# Netrin receptor UNC5C (UNC5C) in Homo sapiens [O95185]

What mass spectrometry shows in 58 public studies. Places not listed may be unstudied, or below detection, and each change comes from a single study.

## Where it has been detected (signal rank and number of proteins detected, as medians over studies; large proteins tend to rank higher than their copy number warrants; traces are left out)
- cerebrospinal fluid  no. 700 of 1300 (6 studies, 520 to 940)
- aqueous humor  no. 800 of 1500 (2 studies, 630 to 970)
- D283 Med cells  no. 2400 of 9600 (1 study)
- urine  no. 1000 of 1500 (5 studies, 620 to 1200)
- iPSC-derived neurons  no. 2400 of 7500 (2 studies, 2400 to 2500)
- induced neurons  no. 2600 of 7800 (2 studies, 880 to 4400)
- NB1 cells  no. 2800 of 8300 (2 studies, 1900 to 3800)
- OCI-AML2 cells  no. 2100 of 4400 (1 study)
- SK-N-BE(2) cells  no. 3300 of 6800 (2 studies, 1800 to 4800)
- MAST109 cells  no. 3800 of 8700 (1 study)
- SH-SY5Y cells  no. 4100 of 8400 (7 studies, 1400 to 5800)
- SK-N-BE(2)-C cells  no. 3100 of 4700 (1 study)
- iPSC-derived astrocytes (Homo sapiens with JC polyomavirus)  no. 4100 of 7600 (1 study)
- MV4-11 cells  no. 4100 of 6700 (3 studies, 2600 to 4300)
- HEK293T cells  no. 4200 of 6300 (1 study)
- iPSC-derived dopaminergic neurons  no. 5000 of 8800 (1 study)
- Mast97 cells  no. 5000 of 8700 (1 study)
- lentoid bodies  no. 5200 of 8700 (1 study)
- BE(2)-C cells  no. 4900 of 7400 (1 study)
- KCNR cells  no. 5300 of 8700 (1 study)
- Flp-In 293 cells  no. 5100 of 7700 (1 study)
- Flp-In T-REx 293 cells  no. 5800 of 8300 (1 study)

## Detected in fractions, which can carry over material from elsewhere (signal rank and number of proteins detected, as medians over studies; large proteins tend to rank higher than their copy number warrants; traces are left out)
- NB-19 cells, culture medium  no. 140 of 750 (1 study)
- Kelly cells, culture medium  no. 180 of 690 (1 study)
- NLF cells, plasma membrane  no. 510 of 4300 (1 study)
- iPSC-derived cardiomyocytes, culture medium  no. 390 of 1500 (1 study)
- SH-SY5Y cells, plasma membrane  no. 710 of 4600 (1 study)
- NBL-S cells, plasma membrane  no. 750 of 4800 (1 study)
- HEK293T cells, lysosomes  no. 660 of 2600 (1 study)
- SK-N-BE(2)-C cells, plasma membrane  no. 930 of 4900 (1 study)
- SH-SY5Y cells, cell surface  no. 670 of 2300 (1 study)
- SK-N-AS cells, plasma membrane  no. 1300 of 4400 (1 study)

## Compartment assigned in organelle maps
- plasma membrane  iNeurons

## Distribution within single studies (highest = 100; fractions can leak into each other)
- MDA-MB-157 cells 100, HCC38 cells 41, CAL-51 cells 30, HCC1143 cells 21, down to T47D cells 15
- fractions of HEK293T cells: REEP5-positive ER membrane vesicles 100, microsomes 50, whole 36

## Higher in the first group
- embryoid body differentiation vs undifferentiated stem cells, in embryoid bodies differentiated from human HS980 embryonic stem cells vs human HS980 embryonic stem cells: 1.9x (n=3)
- cPDS vs untreated, in human HEK293T cells: 2.5x (n=5)
- Ngn2-induced neurons (18 days) vs hiPSCs, in human hiPSC-derived Ngn2-induced neurons vs human hiPSCs: 21x (n=2)
- day 2 vs day 0 of neuronal differentiation, in H9 human embryonic stem cells differentiating into induced neurons by NGN2 induction: 1.4x (n=2)
- day 4 vs day 0 of neuronal differentiation, in H9 human embryonic stem cells differentiating into induced neurons by NGN2 induction: 1.6x (n=2)
- day 6 vs day 0 of neuronal differentiation, in H9 human embryonic stem cells differentiating into induced neurons by NGN2 induction: 2.6x (n=2)
- day 8 vs day 0 of neuronal differentiation, in H9 human embryonic stem cells differentiating into induced neurons by NGN2 induction: 3.6x (n=2); this study has 3 more such comparisons
- day 7 of neuronal induction vs undifferentiated iPSCs, in human iPSC-derived cells carrying doxycycline-inducible NGN2, cultured feeder-free: quantified only in Day 7 neurons (n=3)
- day 14 of neuronal induction vs undifferentiated iPSCs, in human iPSC-derived cells carrying doxycycline-inducible NGN2, cultured feeder-free: quantified only in Day 14 neurons (n=3)
- day 7 of neuronal differentiation vs undifferentiated iPSCs, in human KOLF2.1J iPSCs differentiated into neurons in culture: 35x (n=5)
- day 10 of neuronal differentiation vs undifferentiated iPSCs, in human KOLF2.1J iPSCs differentiated into neurons in culture: 58x (n=5)
- day 14 of neuronal differentiation vs undifferentiated iPSCs, in human KOLF2.1J iPSCs differentiated into neurons in culture: 70x (n=5)
- day 21 of neuronal differentiation vs undifferentiated iPSCs, in human KOLF2.1J iPSCs differentiated into neurons in culture: 71x (n=5)
- day 28 of neuronal differentiation vs undifferentiated iPSCs, in human KOLF2.1J iPSCs differentiated into neurons in culture: 63x (n=5)
- day 5 vs day 3 of doxycycline-induced NGN3 differentiation, in human NGN3-inducible iPSC-derived neurons (NGN3m line) differentiated in culture: quantified only in Day 5 (n=3)
- ALKAL2 with lorlatinib vs ALKAL2 alone, 24 h, in human NB1 neuroblastoma cells: 1.4x (n=2)
- retinoic acid (7 days) vs vehicle, in human SH-SY5Y neuroblastoma cells: quantified only in RA 7 d (n=3)
- FT671 vs DMSO, undifferentiated, in human SH-SY5Y neuroblastoma cells: 1.5x (n=3)
- retinoic acid in 10% FBS for 6 days vs undifferentiated, in human SH-SY5Y neuroblastoma cells: 2.7x (n=3)
- retinoic acid in 3% FBS for 6 days vs undifferentiated, in human SH-SY5Y neuroblastoma cells: 2.9x (n=3)

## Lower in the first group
- adrenocortical tumour vs normal adrenal tissue, in adrenal gland tissue from children: 1.9x (n=32)
- hypoxia (1% O2, 1 week) vs normoxia (21% O2), in human HEK293 wild-type cells: quantified only in Normoxia (n=3)
- large cell neuroendocrine carcinoma vs adenocarcinoma, in early-stage non-small cell lung cancer tumours: 1.3x (n=10)
- temozolomide for 3 days vs untreated, in human U251 glioblastoma cells under continuous temozolomide treatment: 2.4x (n=5)
- temozolomide for 6 days vs untreated, in human U251 glioblastoma cells under continuous temozolomide treatment: quantified only in Day 0 (n=5)
- temozolomide for 10 days vs untreated, in human U251 glioblastoma cells under continuous temozolomide treatment: 2.4x (n=5)
- temozolomide for 13 days vs untreated, in human U251 glioblastoma cells under continuous temozolomide treatment: 1.7x (n=5)

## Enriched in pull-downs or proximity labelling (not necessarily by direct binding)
- Kir2.1 wild-type BioID vs transmembrane control BioID, in BirA*-FLAG bait BioID streptavidin pull-downs from human Flp-In T-REx 293 cells: quantified only in Kir2.1 WT (n=3)
- Kir2.1 Δ314-315 mutant BioID vs transmembrane control BioID, in BirA*-FLAG bait BioID streptavidin pull-downs from human Flp-In T-REx 293 cells: quantified only in Kir2.1 mutant (n=3)
- EPHB6-BirA*-FLAG pull-down vs YFP-BirA*-FLAG control, in streptavidin pull-downs from human Flp-In T-REx HEK293 cells expressing BirA* fusion proteins, treated with tetracycline and biotin: quantified only in EPHB6 bait (n=3)

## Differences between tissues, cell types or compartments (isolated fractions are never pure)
- extracellular vesicles vs input CSF, in Homo sapiens cerebrospinal fluid: quantified only in input CSF (n=2, technical repeats)
- neurites vs somata, wild-type ZNF804A, in Homo sapiens iPSC-derived cortical neurons: 2.2x higher (n=5)

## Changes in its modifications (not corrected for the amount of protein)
- S516 phosphorylation (O95185): 10% serum (10 min) vs untreated, in human ML-1 cells: 3.3x lower (n=4)
- S516 and/or S521 phosphorylation (O95185): vvDD-IL2 vaccinia virus infection vs mock, in human PANC-1 pancreatic carcinoma cells: 2.1x higher (n=4)